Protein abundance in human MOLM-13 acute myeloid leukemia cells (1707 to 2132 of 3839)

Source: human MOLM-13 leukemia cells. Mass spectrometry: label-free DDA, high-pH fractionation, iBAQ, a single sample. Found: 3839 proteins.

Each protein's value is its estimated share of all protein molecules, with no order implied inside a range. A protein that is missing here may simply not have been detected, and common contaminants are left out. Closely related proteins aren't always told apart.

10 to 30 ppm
AARS2 (Alanine--tRNA ligase, mitochondrial); ABCF3 (ATP-binding cassette sub-family F member 3); ABHD10 (Palmitoyl-protein thioesterase ABHD10, mitochondrial); ABT1 (Activator of basal transcription 1); ACAA1 (3-ketoacyl-CoA thiolase, peroxisomal); ACAD8 (Isobutyryl-CoA dehydrogenase, mitochondrial); ACOX1 (Peroxisomal acyl-coenzyme A oxidase 1); ADA (Adenosine deaminase); ADAM10 (Disintegrin and metalloproteinase domain-containing protein 10).
ADD1 (Alpha-adducin); ADO (2-aminoethanethiol dioxygenase); AGFG1 (Arf-GAP domain and FG repeat-containing protein 1); AKAP17A (A-kinase anchor protein 17A); AKR7A2 (Aflatoxin B1 aldehyde reductase member 2); ALG2 (Alpha-1,3/1,6-mannosyltransferase ALG2); ALG9 (Alpha-1,2-mannosyltransferase ALG9); ANXA2/ANXA2P2 (Annexin A2); AP3D1 (AP-3 complex subunit delta-1).
APMAP (Adipocyte plasma membrane-associated protein); ARFGAP1 (ADP-ribosylation factor GTPase-activating protein 1); ARHGAP17 (Rho GTPase-activating protein 17); ARHGAP4 (Rho GTPase-activating protein 4); ARHGEF2 (Rho guanine nucleotide exchange factor 2); ARID1A (AT-rich interactive domain-containing protein 1A); ARMC8 (Armadillo repeat-containing protein 8); ARMH3 (Armadillo-like helical domain-containing protein 3); ASMTL (Probable bifunctional dTTP/UTP pyrophosphatase/methyltransferase protein).
ATAD3B (ATPase family AAA domain-containing protein 3B); ATG5 (Autophagy protein 5); ATP13A1 (Endoplasmic reticulum transmembrane helix translocase); ATP2B4 (Plasma membrane calcium-transporting ATPase 4); ATP2C1 (Calcium-transporting ATPase type 2C member 1); ATP6AP1 (V-type proton ATPase subunit S1); ATPAF1 (ATP synthase mitochondrial F1 complex assembly factor 1); AUP1 (Lipid droplet-regulating VLDL assembly factor AUP1); AURKA (Aurora kinase A).
BAG4 (BAG family molecular chaperone regulator 4); BAG5 (BAG family molecular chaperone regulator 5); BAG6 (Large proline-rich protein BAG6); BCKDK (Branched-chain alpha-ketoacid dehydrogenase kinase); BLMH (Bleomycin hydrolase); BORCS7 (BLOC-1-related complex subunit 7); BRD2 (Bromodomain-containing protein 2); C5orf22 (UPF0489 protein C5orf22); CAB39 (Calcium-binding protein 39).
CALCOCO2 (Calcium-binding and coiled-coil domain-containing protein 2); CARM1 (Histone-arginine methyltransferase CARM1); CASP6 (Caspase-6); CCDC134 (Coiled-coil domain-containing protein 134); CDC16 (Cell division cycle protein 16 homolog); CDC27 (Cell division cycle protein 27 homolog); CDC42EP4 (Cdc42 effector protein 4); CDC45 (Cell division control protein 45 homolog); CDK2 (Cyclin-dependent kinase 2).
CDK5 (Cyclin-dependent kinase 5); CEBPZ (CCAAT/enhancer-binding protein zeta); CELF1 (CUGBP Elav-like family member 1); CHMP4A (Charged multivesicular body protein 4a); CNOT1 (CCR4-NOT transcription complex subunit 1); CNOT9 (CCR4-NOT transcription complex subunit 9); COIL (Coilin); COLGALT1 (Procollagen galactosyltransferase 1); COPG2 (Coatomer subunit gamma-2).
COPS5 (COP9 signalosome complex subunit 5); COPS7B (COP9 signalosome complex subunit 7b); CPOX (Oxygen-dependent coproporphyrinogen-III oxidase, mitochondrial); CREBBP (CREB-binding protein); CSNK1A1/CSNK1A1L (Casein kinase I isoform alpha); CUTC (Copper homeostasis protein cutC homolog); DCAKD (Dephospho-CoA kinase domain-containing protein); DCTD (Deoxycytidylate deaminase); DCTN4 (Dynactin subunit 4).
DDX19A (ATP-dependent RNA helicase DDX19A); DDX20 (Probable ATP-dependent RNA helicase DDX20); DDX28 (Probable ATP-dependent RNA helicase DDX28); DDX42 (ATP-dependent RNA helicase DDX42); DDX47 (Probable ATP-dependent RNA helicase DDX47); DDX49 (Probable ATP-dependent RNA helicase DDX49); DDX50 (ATP-dependent RNA helicase DDX50); DGLUCY (D-glutamate cyclase, mitochondrial); DHX16 (Pre-mRNA-splicing factor ATP-dependent RNA helicase DHX16).
DHX30 (ATP-dependent RNA helicase DHX30); DHX36 (ATP-dependent DNA/RNA helicase DHX36); DHX37 (Probable ATP-dependent RNA helicase DHX37); DICER1 (Endoribonuclease Dicer); DIMT1 (Dimethyladenosine transferase); DIS3 (Exosome complex exonuclease RRP44); DNAAF5 (Dynein axonemal assembly factor 5); DNAJC11 (DnaJ homolog subfamily C member 11); DNAJC17 (DnaJ homolog subfamily C member 17).
DOCK8 (Dedicator of cytokinesis protein 8); DPP7 (Dipeptidyl peptidase 2); DRG2 (Developmentally-regulated GTP-binding protein 2); DSN1 (Kinetochore-associated protein DSN1 homolog); DUS3L (tRNA-dihydrouridine(47) synthase [NAD(P)(+)]-like); DUSP12 (Dual specificity protein phosphatase 12); DYRK1A (Dual specificity tyrosine-phosphorylation-regulated kinase 1A); ECD (Protein ecdysoneless homolog); EDC3 (Enhancer of mRNA-decapping protein 3).
EHD4 (EH domain-containing protein 4); EIPR1 (EARP and GARP complex-interacting protein 1); EXOC8 (Exocyst complex component 8); FAHD2A/FAHD2B (Oxaloacetate tautomerase FAHD2A, mitochondrial); FASTKD1 (FAST kinase domain-containing protein 1, mitochondrial); FHL2 (Four and a half LIM domains protein 2); FHOD1 (FH1/FH2 domain-containing protein 1); FLAD1 (FAD synthase); FLOT2 (Flotillin-2).
FOXRED1 (FAD-dependent oxidoreductase domain-containing protein 1); FTO (Alpha-ketoglutarate-dependent dioxygenase FTO); FUBP3 (Far upstream element-binding protein 3); GAA (Lysosomal alpha-glucosidase); GAPVD1 (GTPase-activating protein and VPS9 domain-containing protein 1); GATAD2A (Transcriptional repressor p66-alpha); GBE1 (1,4-alpha-glucan-branching enzyme); GDE1 (Glycerophosphodiester phosphodiesterase 1); GEMIN5 (Gem-associated protein 5).
GFI1B/GFI1 (Zinc finger protein Gfi-1b); GGPS1 (Geranylgeranyl pyrophosphate synthase); GHDC (GH3 domain-containing protein); GIGYF2 (GRB10-interacting GYF protein 2); GIPC1 (PDZ domain-containing protein GIPC1); GMNN (Geminin); GMPR (GMP reductase 1); GMPR2 (GMP reductase 2); GNL3L (Guanine nucleotide-binding protein-like 3-like protein).
GNPDA1/GNPDA2 (Glucosamine-6-phosphate deaminase 1); GOLPH3 (Golgi phosphoprotein 3); GOLPH3L (Golgi phosphoprotein 3-like); GOPC (Golgi-associated PDZ and coiled-coil motif-containing protein); GPD2 (Glycerol-3-phosphate dehydrogenase, mitochondrial); GPT2 (Alanine aminotransferase 2); GRB10 (Growth factor receptor-bound protein 10); GRN (Progranulin); GSK3B (Glycogen synthase kinase-3 beta).
GSTZ1 (Maleylacetoacetate isomerase); GTF2H3 (General transcription factor IIH subunit 3); GTF3C2 (General transcription factor 3C polypeptide 2); GULP1 (PTB domain-containing engulfment adapter protein 1); GYS1 (Glycogen [starch] synthase, muscle); HAUS3 (HAUS augmin-like complex subunit 3); HCLS1 (Hematopoietic lineage cell-specific protein); HEATR1 (HEAT repeat-containing protein 1); HEXA (Beta-hexosaminidase subunit alpha).
HGH1 (Protein HGH1 homolog); HOOK3 (Protein Hook homolog 3); HSCB (Iron-sulfur cluster co-chaperone protein HscB); HSD17B7 (3-keto-steroid reductase/17-beta-hydroxysteroid dehydrogenase 7); HSPBP1 (Hsp70-binding protein 1); HSPE1-MOB4 (10 kDa heat shock protein, mitochondrial); HTATSF1 (17S U2 SnRNP complex component HTATSF1); HUWE1 (E3 ubiquitin-protein ligase HUWE1); HYPK (Huntingtin-interacting protein K).
IDH3B (Isocitrate dehydrogenase [NAD] subunit beta, mitochondrial); IFT88 (Intraflagellar transport protein 88 homolog); IKZF1 (DNA-binding protein Ikaros); IKZF3 (Zinc finger protein Aiolos); IL16 (Pro-interleukin-16); ILVBL (2-hydroxyacyl-CoA lyase 2); IMPDH1 (Inosine-5'-monophosphate dehydrogenase 1); INO80E (INO80 complex subunit E); INTS11 (Integrator complex subunit 11).
IPO9 (Importin-9); IQGAP2 (Ras GTPase-activating-like protein IQGAP2); ISG20L2 (Interferon-stimulated 20 kDa exonuclease-like 2); ISOC2 (Isochorismatase domain-containing protein 2); ITGA2B (Integrin alpha-IIb); ITGB1 (Integrin beta-1); JPT2 (Jupiter microtubule associated homolog 2); KANSL3 (KAT8 regulatory NSL complex subunit 3); KCNAB2 (Voltage-gated potassium channel subunit beta-2).
KEAP1 (Kelch-like ECH-associated protein 1); KGD4 (Alpha-ketoglutarate dehydrogenase component 4); KIF11 (Kinesin-like protein KIF11); KIF15 (Kinesin-like protein KIF15); KIF21A (Kinesin-like protein KIF21A); KIF22 (Kinesin-like protein KIF22); KLC2 (Kinesin light chain 2); KPNA1 (Importin subunit alpha-5); KRI1 (Protein KRI1 homolog).
KRR1 (KRR1 small subunit processome component homolog); LARS2 (Leucine--tRNA ligase, mitochondrial); LAS1L (Ribosomal biogenesis protein LAS1L); LEO1 (RNA polymerase-associated protein LEO1); LETM1 (Mitochondrial proton/calcium exchanger protein); LIG1 (DNA ligase 1); LIG3 (DNA ligase 3); LRRC57 (Leucine-rich repeat-containing protein 57); LSM4 (U6 snRNA-associated Sm-like protein LSm4).
LUC7L2 (Luc7-like protein); LYSMD2 (LysM and putative peptidoglycan-binding domain-containing protein 2); MARK2 (Serine/threonine-protein kinase MARK2); MCAT (Malonyl-CoA-acyl carrier protein transacylase, mitochondrial); MCCC2 (Methylcrotonoyl-CoA carboxylase beta chain, mitochondrial); MCMBP (Mini-chromosome maintenance complex-binding protein); MCU (Calcium uniporter protein, mitochondrial); MED29 (Mediator of RNA polymerase II transcription subunit 29); METTL16 (RNA N(6)-adenosine-methyltransferase METTL16).
METTL3 (N(6)-adenosine-methyltransferase catalytic subunit METTL3); MFGE8 (Lactadherin); MIA3 (Transport and Golgi organization protein 1 homolog); MKI67 (Proliferation marker protein Ki-67); MMS22L (Protein MMS22-like); MMTAG2 (Multiple myeloma tumor-associated protein 2); MOV10 (Helicase MOV-10); MRE11 (Double-strand break repair protein MRE11); MRPL20 (Large ribosomal subunit protein bL20m).
MRPL28 (Large ribosomal subunit protein bL28m); MRPL44 (Large ribosomal subunit protein mL44); MRPL58 (Large ribosomal subunit protein mL62); MRPL9 (Large ribosomal subunit protein bL9m); MRPS18B (Small ribosomal subunit protein mS40); MRPS31 (Small ribosomal subunit protein mS31); MTMR9 (Myotubularin-related protein 9); MYBBP1A (Myb-binding protein 1A); MYO1G (Unconventional myosin-Ig).
NAA25 (N-alpha-acetyltransferase 25, NatB auxiliary subunit); NAGK (N-acetyl-D-glucosamine kinase); NARS2 (Asparaginyl-tRNA synthetase); NCAPG2 (Condensin-2 complex subunit G2); NCEH1 (Neutral cholesterol ester hydrolase 1); NCOA5 (Nuclear receptor coactivator 5); NDC1 (Nucleoporin NDC1); NELFB (Negative elongation factor B); NEMF (Ribosome quality control complex subunit NEMF).
NFATC2IP (NFATC2-interacting protein); NFKB1 (Nuclear factor NF-kappa-B p105 subunit); NHLRC3 (NHL repeat-containing protein 3); NIPSNAP2 (Protein NipSnap homolog 2); NIPSNAP3A (Protein NipSnap homolog 3A); NLE1 (Notchless protein homolog 1); NLN (Neurolysin, mitochondrial); NMD3 (60S ribosomal export protein NMD3); NME3 (Nucleoside diphosphate kinase 3).
NOC3L (Nucleolar complex protein 3 homolog); NOP16 (Nucleolar protein 16); NPM3 (Nucleoplasmin-3); NQO2 (Ribosyldihydronicotinamide dehydrogenase [quinone]); NSDHL (Sterol-4-alpha-carboxylate 3-dehydrogenase, decarboxylating); NT5DC1 (5'-nucleotidase domain-containing protein 1); NUCB2 (Nucleobindin-2); NUDT15 (Nucleotide triphosphate diphosphatase NUDT15); NUDT8 (Mitochondrial coenzyme A diphosphatase NUDT8).
NUDT9 (ADP-ribose pyrophosphatase, mitochondrial); NUMB (Protein numb homolog); NUP153 (Nuclear pore complex protein Nup153); NUP160 (Nuclear pore complex protein Nup160); NUP214 (Nuclear pore complex protein Nup214); NUP42 (Nucleoporin NUP42); NUP98 (Nuclear pore complex protein Nup98-Nup96); NXF1 (Nuclear RNA export factor 1); OGFR (Opioid growth factor receptor).
OPA1 (Dynamin-like GTPase OPA1, mitochondrial); OXCT1 (Succinyl-CoA:3-ketoacid coenzyme A transferase 1, mitochondrial); PAG1 (Phosphoprotein associated with glycosphingolipid-enriched microdomains 1); PANK4 (4'-phosphopantetheine phosphatase); PAPOLA (Poly(A) polymerase alpha); PBX2 (Pre-B-cell leukemia transcription factor 2); PC (Pyruvate carboxylase, mitochondrial); PCBD1 (Pterin-4-alpha-carbinolamine dehydratase); PDCD4 (Programmed cell death protein 4).
PDIA5 (Protein disulfide-isomerase A5); PDLIM5 (PDZ and LIM domain protein 5); PDS5B (Sister chromatid cohesion protein PDS5 homolog B); PELP1 (Proline-, glutamic acid- and leucine-rich protein 1); PFKL (ATP-dependent 6-phosphofructokinase, liver type); PIK3R1 (Phosphatidylinositol 3-kinase regulatory subunit alpha); PITRM1 (Presequence protease, mitochondrial); PLA2G4A (Cytosolic phospholipase A2); PLBD2 (Putative phospholipase B-like 2).
PLD3 (5'-3' exonuclease PLD3); PLIN2 (Perilipin-2); PLOD3 (Multifunctional procollagen lysine hydroxylase and glycosyltransferase LH3); PLS1 (Plastin-1); PMS2 (Mismatch repair endonuclease PMS2); POFUT1 (GDP-fucose protein O-fucosyltransferase 1); POLA1 (DNA polymerase alpha catalytic subunit); POLD1 (DNA polymerase delta catalytic subunit); POLR1G (DNA-directed RNA polymerase I subunit RPA34).
POLR2J (DNA-directed RNA polymerase II subunit RPB11-a); POU2F3/POU2F1 (POU domain, class 2, transcription factor 3); PPAN (Suppressor of SWI4 1 homolog); PPIL2 (RING-type E3 ubiquitin-protein ligase PPIL2); PPP1R2B/PPP1R2 (Protein phosphatase inhibitor 2 family member B); PPP1R7 (Protein phosphatase 1 regulatory subunit 7); PPP2R1B (Serine/threonine-protein phosphatase 2A 65 kDa regulatory subunit A beta isoform); PPP2R5E (Serine/threonine-protein phosphatase 2A 56 kDa regulatory subunit epsilon isoform); PPP4R2 (Serine/threonine-protein phosphatase 4 regulatory subunit 2).
PPWD1 (Peptidylprolyl isomerase domain and WD repeat-containing protein 1); PRKAG1 (5'-AMP-activated protein kinase subunit gamma-1); PRKCQ (Protein kinase C theta type); PRMT6 (Protein arginine N-methyltransferase 6); PRPF6 (Pre-mRNA-processing factor 6); PRRC2C (Protein PRRC2C); PSMB2 (Proteasome subunit beta type-2); PSMG1 (Proteasome assembly chaperone 1); PTPN11 (Tyrosine-protein phosphatase non-receptor type 11).
PUS7 (Pseudouridylate synthase 7 homolog); QPCTL (Glutaminyl-peptide cyclotransferase-like protein); QPRT (Nicotinate-nucleotide pyrophosphorylase [carboxylating]); RAB4A (Ras-related protein Rab-4A); RAB9A/RAB9B (Ras-related protein Rab-9A); RABGGTA (Geranylgeranyl transferase type-2 subunit alpha); RABL6 (Rab-like protein 6); RANBP2 (E3 SUMO-protein ligase RanBP2); RAP1GDS1 (Rap1 GTPase-GDP dissociation stimulator 1).
RBBP5 (Retinoblastoma-binding protein 5); RBM14 (RNA-binding protein 14); RBM6 (RNA-binding protein 6); RCN1 (Reticulocalbin-1); RCOR1 (REST corepressor 1); RECQL (ATP-dependent DNA helicase Q1); RFC1 (Replication factor C subunit 1); RHOH (Rho-related GTP-binding protein RhoH); RHOT2 (Mitochondrial Rho GTPase 2).
RMND5A (E3 ubiquitin-protein transferase RMND5A); RNASEH2B (Ribonuclease H2 subunit B); RNASET2 (Ribonuclease T2); RNF20 (E3 ubiquitin-protein ligase BRE1A); RNF34 (E3 ubiquitin-protein ligase RNF34); RPGR (X-linked retinitis pigmentosa GTPase regulator); RPIA (Ribose-5-phosphate isomerase); RPRD2 (Regulation of nuclear pre-mRNA domain-containing protein 2); RPS6KA4 (Ribosomal protein S6 kinase alpha-4).
RPUSD2 (Pseudouridylate synthase RPUSD2); RRAGA/RRAGB (Ras-related GTP-binding protein A); RRP9 (U3 small nucleolar RNA-interacting protein 2); RUFY1 (RUN and FYVE domain-containing protein 1); RUNX1 (Runt-related transcription factor 1); RUNX3 (Runt-related transcription factor 3); SAE1 (SUMO-activating enzyme subunit 1); SCAF4 (SR-related and CTD-associated factor 4); SCYL1 (N-terminal kinase-like protein).
SEC23A (Protein transport protein Sec23A); SEH1L (Nucleoporin SEH1); SEPTIN11 (Septin-11); SEPTIN9 (Septin-9); SH3BP1/BARGIN (SH3 domain-binding protein 1); SHMT1 (Serine hydroxymethyltransferase, cytosolic); SIDT2 (SID1 transmembrane family member 2); SIN3A (Paired amphipathic helix protein Sin3a); SIRT2 (NAD-dependent protein deacetylase sirtuin-2).
SLAIN2 (SLAIN motif-containing protein 2); SLC1A4 (Neutral amino acid transporter A); SLC25A15 (Mitochondrial ornithine transporter 1); SLC25A17 (Peroxisomal membrane protein PMP34); SLC25A22 (Mitochondrial glutamate carrier 1); SLC25A24 (Mitochondrial adenyl nucleotide antiporter SLC25A24); SMARCC2 (SWI/SNF complex subunit SMARCC2); SMARCD2 (SWI/SNF-related matrix-associated actin-dependent regulator of chromatin subfamily D member 2); SMC1A (Structural maintenance of chromosomes protein 1A).
SMPD4 (Sphingomyelin phosphodiesterase 4); SNX15 (Sorting nexin-15); SOAT1 (Sterol O-acyltransferase 1); SON (Protein SON); SPART (Spartin); SPRYD7 (SPRY domain-containing protein 7); SQLE (Squalene monooxygenase); SRRM1 (Serine/arginine repetitive matrix protein 1); STAB1 (Stabilin-1).
STK4 (Serine/threonine-protein kinase 4); SUN2 (SUN domain-containing protein 2); SYK (Tyrosine-protein kinase SYK); TAF15 (TATA-binding protein-associated factor 2N); TAMM41 (Phosphatidate cytidylyltransferase, mitochondrial); TBC1D5 (TBC1 domain family member 5); TCOF1 (Treacle protein); TFDP1 (Transcription factor Dp-1); TFG (Protein TFG).
THOC7 (THO complex subunit 7); THOP1 (Thimet oligopeptidase); TKFC (Triokinase/FMN cyclase); TMEM106B (Transmembrane protein 106B); TNIP1 (TNFAIP3-interacting protein 1); TOLLIP (Toll-interacting protein); TOR1AIP1 (Torsin-1A-interacting protein 1); TOR3A (Torsin-3A); TPD52L1 (Tumor protein D53).
TRADD (Tumor necrosis factor receptor type 1-associated DEATH domain protein); TRAF2 (TNF receptor-associated factor 2); TRAF6 (TNF receptor-associated factor 6); TRIP12 (E3 ubiquitin-protein ligase TRIP12); TRMT1 (tRNA (guanine(26)-N(2))-dimethyltransferase); TRMT10C (tRNA methyltransferase 10 homolog C); TSC1 (Hamartin); TSG101 (Tumor susceptibility gene 101 protein); TSNAX (Translin-associated protein X).
TSPAN13/TSPAN31 (Tetraspanin-13); TSR1 (Pre-rRNA-processing protein TSR1 homolog); TTK (Dual specificity protein kinase TTK); TUBG1/TUBG2 (Tubulin gamma-1 chain); TUBGCP2 (Gamma-tubulin complex component 2); UBAC2 (Ubiquitin-associated domain-containing protein 2); UBE2G2 (Ubiquitin-conjugating enzyme E2 G2); UBE2O ((E3-independent) E2 ubiquitin-conjugating enzyme); UBE2Z (Ubiquitin-conjugating enzyme E2 Z).
UBR4 (E3 ubiquitin-protein ligase UBR4); UGGT1 (UDP-glucose:glycoprotein glucosyltransferase 1); UHRF1 (E3 ubiquitin-protein ligase UHRF1); USP39 (Ubiquitin carboxyl-terminal hydrolase 39); USP5 (Ubiquitin carboxyl-terminal hydrolase 5); UTP14A (U3 small nucleolar RNA-associated protein 14 homolog A); UTP4 (U3 small nucleolar RNA-associated protein 4 homolog); UTP6 (U3 small nucleolar RNA-associated protein 6 homolog); VARS2 (Valine--tRNA ligase, mitochondrial).
VPS28 (Vacuolar protein sorting-associated protein 28 homolog); VPS29 (Vacuolar protein sorting-associated protein 29); WAS (Actin nucleation-promoting factor WAS); WDFY4 (WD repeat- and FYVE domain-containing protein 4); WDR18 (WD repeat-containing protein 18); WDR44 (WD repeat-containing protein 44); WDR46 (WD repeat-containing protein 46); WDR70 (WD repeat-containing protein 70); WDR75 (WD repeat-containing protein 75).
WDR77 (Methylosome protein WDR77); XAB2 (Pre-mRNA-splicing factor SYF1); XPO7 (Exportin-7); XRCC1 (DNA repair protein XRCC1); YKT6 (Synaptobrevin homolog YKT6); YME1L1 (ATP-dependent zinc metalloprotease YME1L1); YTHDC1 (YTH domain-containing protein 1); ZFAND6 (AN1-type zinc finger protein 6); ZFC3H1 (Zinc finger C3H1 domain-containing protein).
ZNF22 (Zinc finger protein 22); ZNF274 (Neurotrophin receptor-interacting factor homolog); ZNF574 (Zinc finger protein 574).